Title: Proteins of the femoral artery in juvenile female rhesus macaques (rows 1–232 of 3489)

Femoral artery segments were taken from young female rhesus macaques as part of a survey covering about thirty tissues across the lifespan. Whole tissue was lysed in urea and measured by label-free data-independent acquisition mass spectrometry. The artery wall is mostly smooth muscle and collagen-rich extracellular matrix, and the lumen carries blood.

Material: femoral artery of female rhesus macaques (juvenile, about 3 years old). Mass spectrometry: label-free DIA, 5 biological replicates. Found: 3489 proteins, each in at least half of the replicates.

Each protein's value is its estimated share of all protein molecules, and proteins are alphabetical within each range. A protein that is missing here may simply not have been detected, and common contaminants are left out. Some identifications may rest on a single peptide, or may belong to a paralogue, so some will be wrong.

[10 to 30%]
* ACTG1 Actin, cytoplasmic 1 [F6TII3]
* HBB Hemoglobin subunit epsilon 1 [F7AV81]

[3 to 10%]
* ACTA2 Actin, cytoplasmic 1 [F7HJJ8]
* COL1A2 Collagen alpha-2(I) chain [H9Z2D1]
* EGK_15803 Albumin [G7MT40]
* GLNC1 Globin C1 [A0A1K0FU77]
* H9Z595

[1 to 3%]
* DCN Decorin [F6PRM5]
* EGK_04613 Collagen alpha-1(III) chain [G7N8H3]
* EGK_06583 Hemoglobin epsilon chain [G7NE40]
* EGK_16508 Actin, cytoplasmic 1 [G7MTS6]
* F6XUA5
* OGN Mimecan [F6TE11]
* TPM3 Tropomyosin 3 [F7GS38]

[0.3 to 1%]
* A0A1D5Q8M5
* A0A1D5R3S0
* A0A1D5R944
* BGN Biglycan [F7ESZ3]
* CNN1 Calponin [G7NL83]
* COL6A2 Collagen alpha-2(VI) chain [F6XD59]
* F6QR30
* F6RL33 Ig-like domain-containing protein
* FLNA Filamin-A isoform 1 [I2CYJ1]
* LUM Lumican [F6PRP0]
* MYH11 Myosin-11 [A0A1D5R6W0]
* MYL6 Myosin light chain 6 [F7HNE5]
* MYL6B Myosin light chain 6B [A0A1D5QK52]
* PRELP Prolargin [F7FA61]
* S100A6 Protein S100 [F7DI51]
* TPM1 Tropomyosin 1 [F7GV61]
* TPM2 Tropomyosin 2 [F7GSX6]
* TPM4 Tropomyosin 4 [A0A1D5QZI4]
* VIM Vimentin [G7N1N6]

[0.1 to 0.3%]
* A0A0H4LJH6 Immunglobulin light chain variable region
* A0A1D5Q361
* A0A1D5Q4D3
* A0A1D5Q9B4
* A0A1D5QDB6
* A0A1D5QJJ6
* A0A1D5QQZ2
* A0A1D5QYU3
* A0A1D5R3A7
* A0A1D5R9W7
* ACTN1 F-actin cross-linking protein [H9YUP4]
* AHNAK AHNAK nucleoprotein [F6S2X3]
* ANXA5 Annexin [A0A1D5Q264]
* AOX1 aldehyde oxidase [I0FRB2]
* APOA1 Apolipoprotein A-I [F7FQM7]
* CKB Creatine kinase B-type [A0A1D5RHN0]
* COL4A2 Collagen type IV alpha 2 chain [F6X897]
* COL4A3 Collagen type IV alpha 3 chain [F6ZKG7]
* COL6A3 Collagen alpha-3(VI) chain [F7AG99]
* CRIP1 Cysteine-rich protein 1 [F7DI11]
* DES Desmin [F7ERR2]
* EEF1A1 Elongation factor 1-alpha [F7AW94]
* EGK_00263 Kazrin [G7MH32]
* EGK_02692 Actin-depolymerizing factor [G7N310]
* EGK_09600 Peptidyl-prolyl cis-trans isomerase [F7CF53]
* EGK_12095 Serotransferrin [G7MJR4]
* EGK_13158 Collagen alpha-1(VI) chain [G7MMF4]
* EGK_14156 Caldesmon [G7MMF1]
* F6V6S9
* F6W0E5
* F7B0T9
* F7HCD8
* GAPDH Glyceraldehyde-3-phosphate dehydrogenase [I2CWU4]
* GSN Gelsolin [F7HP21]
* H1-4 H1.4 linker histone, cluster member [F7HAN9]
* H2BC10 Histone H2B [A0A1D5RH28]
* H9H2N4
* HSPB1 Heat shock protein beta-1 [F6XTF7]
* KRT8 Keratin, type II cytoskeletal 8 [F6U9A3]
* MYL12A Myosin light chain 12B [F6RFU8]
* MYL9 Myosin light chain 9 [G7N4X7]
* MYLK2 Myosin light chain kinase 2, skeletal/cardiac muscle [F6SXZ6]
* PFN1 Profilin [F7H2A5]
* PKM2 Pyruvate kinase [I0FSN6]
* PRDX2 Peroxiredoxin-2 [G7NLB5]
* S100A4 Protein S100 [F7GDB8]
* SERPINA1 Alpha-1-antitrypsin [F6SEN6]
* SOD3 Superoxide dismutase [Cu-Zn] [F7H9D9]
* STAC3 SH3 and cysteine-rich domain-containing protein 3 [F7DEB5]
* THOC2 THO complex subunit 2 [A0A1D5RAR1]
* VCL Vinculin [F7F2A5]

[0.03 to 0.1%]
* A0A0H4LFH7 Immunglobulin light chain variable region
* A0A1D5Q176
* A0A1D5Q1G9
* A0A1D5Q5I8
* A0A1D5QAJ7
* A0A1D5QJ12
* A0A1D5QP80
* A0A1D5QR26
* A0A1D5QS47
* A0A1D5R4Z3
* A0A1D5R999
* A0A1D5RC92
* A0A1D5RDS4
* A0A1D5REH6
* ACTL9 Actin like 9 [F6Q2B4]
* ACTN4 Actinin alpha 4 [A0A1D5QZ63]
* ANXA1 Annexin [F7D2H1]
* ANXA6 Annexin [H9ESF6]
* APOA2 Apolipoprotein A-II [F6SD23]
* ARHGAP31 Rho GTPase activating protein 31 [F7H049]
* ART3 NAD(P)(+)--arginine ADP-ribosyltransferase [A0A1D5RGS9]
* ATP5F1A ATP synthase subunit alpha [A0A1D5QD91]
* ATP5F1B ATP synthase subunit beta [F6SIE0]
* C10orf116 Adipose specific 2 [F7H4Y0]
* C3 Complement C3 [I2CT48]
* CA1 Carbonic anhydrase [F7CLQ5]
* CAV1 Caveolin-1 [F7C1V2]
* CAVIN1 Caveolae associated protein 1 [G7NIL2]
* CFL1 Cofilin 1 [A0A1D5QNJ4]
* COL18A1 Collagen alpha-1(XVIII) chain isoform 2 [I0FVB6]
* COL4A5 Collagen type IV alpha 5 chain [A0A1D5QHT1]
* CRIP2 Cysteine-rich protein 2 [H9FQ52]
* DPT Dermatopontin [G7MF99]
* EGK_00189 phosphopyruvate hydratase [G7MGS1]
* EGK_00344 Basement membrane-specific heparan sulfate proteoglycan core protein [G7MHF2]
* EGK_01542 Heat shock 70 kDa protein 6 [G7MEA5]
* EGK_01630 Transport and Golgi organization protein 1 homolog [G7MEI1]
* EGK_01867 Laminin subunit gamma-1 [G7MF40]
* EGK_03952 Tropomyosin alpha-3 chain [G7N7Q2]
* EGK_06926 Apolipoprotein A-IV [G7NC44]
* EGK_07387 Tenascin [G7NG34]
* EGK_08760 Amine oxidase [G7NIT9]
* EGK_09087 Actin, cytoplasmic 1 [G7NH91]
* EGK_11240 Fibronectin type-III domain-containing protein [G7MK20]
* EGK_12206 LIM zinc-binding domain-containing protein [G7MK81]
* EGK_12957 Peptidase S1 domain-containing protein [G7NQN4]
* EGK_19091 Carbonic anhydrase [G7MZP3]
* EGK_21311 Thymosin beta-4 [G8F1J7]
* EHD2 EH domain containing 2 [G7NNN2]
* F6SAK8
* F6SYJ3
* F6XFK1
* F7D7L3 Ig-like domain-containing protein
* F7F0H8
* F7G304
* F7GMK4 Ig-like domain-containing protein
* F7H4H9
* F7HQD3
* FBLN5 Fibulin-5 [A0A1D5RJX9]
* FGA Fibrinogen alpha chain [A0A1D5QWA9]
* FGB Fibrinogen beta chain [F6UZ87]
* FLNC Filamin C [A0A1D5QPK8]
* FMOD Fibromodulin [F7FA56]
* FN1 Fibronectin [H9Z6Z4]
* GSTP1 Glutathione S-transferase [H9Z845]
* H9H2V9 Ig-like domain-containing protein
* HBA Hemoglobin subunit alpha [P63108]
* HBQ1 Hemoglobin subunit theta 1 [A0A140TAV0]
* HSP90AB1 Heat shock protein 90 alpha family class B member 1 [F7GST0]
* HSPA1B Heat shock 70 kDa protein 1A/1B [G7MRK7]
* HSPA8 Heat shock cognate 71 kDa protein [F6RLH5]
* HSPG2 Basement membrane-specific heparan sulfate proteoglycan core protein [A0A1D5Q2W3]
* I0FIM4
* ITGB1 Integrin beta [F7EUS3]
* LAMB2 Laminin subunit beta-2 [I0FRM8]
* LMOD1 Leiomodin-1 [F6TZ47]
* MDH1 Malate dehydrogenase [H9Z920]
* MDH2 Malate dehydrogenase [G7MNY8]
* ME1 Malic enzyme [G7MPT7]
* MFGE8 Lactadherin isoform a [G7MYS0]
* MICALL2 MICAL like 2 [F7E845]
* MYLK Myosin light chain kinase, smooth muscle [H9F768]
* MYO15B Myosin XVB [F6YPI3]
* NID1 Nidogen-1 [F7DF16]
* PALLD Palladin [I0FQ44]
* PDLIM1 PDZ and LIM domain 1 [F6YRD0]
* PEBP1 Phosphatidylethanolamine-binding protein 1 [F5CI18]
* PGK1 Phosphoglycerate kinase [I0FSL5]
* PGM5 Phosphoglucomutase 5 [F7HU87]
* PRDX1 Peroxiredoxin-1 [G7MGP8]
* PRDX6 Peroxiredoxin-6 [F7F6H0]
* PTMS Parathymosin [A0A1D5R9J3]
* RAB33B small monomeric GTPase [F6PJJ4]
* RDX Radixin [A0A1D5Q9N1]
* S100A10 Protein S100-A10 [G7MDL9]
* SLC25A43 Solute carrier family 25 member 43 [F7GUA1]
* SMTN Smoothelin [F6RUG5]
* SOD1 Superoxide dismutase [Cu-Zn] [H9FMP4]
* SORBS2 Sorbin and SH3 domain-containing protein 2 isoform 3 [I2CXS3]
* TGFB1I1 Transforming growth factor beta-1-induced transcript 1 protein [A0A1D5QK16]
* TGFBI Transforming growth factor-beta-induced protein ig-h3 [F6YNC7]
* TGM2 Protein-glutamine gamma-glutamyltransferase 2 [F6ZTT6]
* TLN1 Talin 1 [F7HL22]
* TMED9 Transmembrane emp24 domain-containing protein 9 [F6WAB3]
* TPI1 Triosephosphate isomerase [H9ZD06]
* TTR Transthyretin [A0A1D5QXZ0]
* TUBB2B Tubulin beta chain [I0FPV7]
* VCAN Versican core protein [F7C5T5]
* WDR1 WD repeat-containing protein 1 [H9ET64]
* ZNHIT6 Box C/D snoRNA protein 1 [H9EX15]
* ZYX Zyxin [H9ZDD0]

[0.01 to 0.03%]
* A0A1D5Q4K0
* A0A1D5Q507
* A0A1D5RDK1
* A0A1D5RJF7
* A2M Alpha-2-macroglobulin [H9EXK4]
* C14H11orf91 CD59 glycoprotein [A0A1D5RK97]
* CAP2 Adenylyl cyclase-associated protein [H9FNR6]
* CLEC3B C-type lectin domain family 3 member B [F6T0W5]
* CORO1C Coronin [F6UBA0]
* EGK_03116 NADH-cytochrome b5 reductase [G7N440]
* EGK_04932 Collagen alpha-3(VI) chain [G7N991]
* EGK_08045 Arachidonate 15-lipoxygenase [G7NHX5]
* EGK_11172 Ig-like domain-containing protein [G7NP22]
* EGK_13841 Heterogeneous nuclear ribonucleoproteins A2/B1 [G7MLM6]
* EGK_16177 Fibrinogen gamma chain [F6UYY8]
* EGK_18628 Ig-like domain-containing protein [G7MWW2]
* EGK_19921 Sorbin and SH3 domain containing 1 [G7N2L9]
* ENO3 Beta-enolase [F7E3W2]
* F1D888 Anti-quaternary epitope monoclonal antibody light chain
* F7DKI0 Ig-like domain-containing protein
* F7HS59 Uncharacterized protein
* GC Vitamin D-binding protein [F6WR34]
* GNB2 G protein subunit beta 2 [H9Z7W5]
* ITSN2 Intersectin 2 [A0A1D5Q404]
* LDHA L-lactate dehydrogenase [F6R1N2]
* MSN Moesin [F6RKW0]
* MYH9 Myosin-9 [H9EU84]
* NME2 Nucleoside diphosphate kinase [F7H6X2]
* PGAM1 Phosphoglycerate mutase [F7GGM3]
* PSAP Prosaposin [F7F380]
* PTGIS Prostacyclin synthase [F7F0C0]
* RAP1B small monomeric GTPase [A0A1D5QWX3]
* RRAS RAS related [H9EPG6]
* SELENBP1 Methanethiol oxidase [H9FCH1]
* TINAGL1 Tubulointerstitial nephritis antigen-like isoform 1 [G7MI74]
* TNS1 Tensin 1 [A0A1D5QDC2]
* TXN Thioredoxin [F6RHG3]

Smooth muscle contractile proteins (smooth muscle actin, myosin-11, calponin, tropomyosins, desmin) sit near the top alongside fibrillar collagens and small leucine-rich proteoglycans such as decorin, lumican, biglycan and mimecan. Hemoglobin and albumin rank highly, reflecting blood retained in the vessel.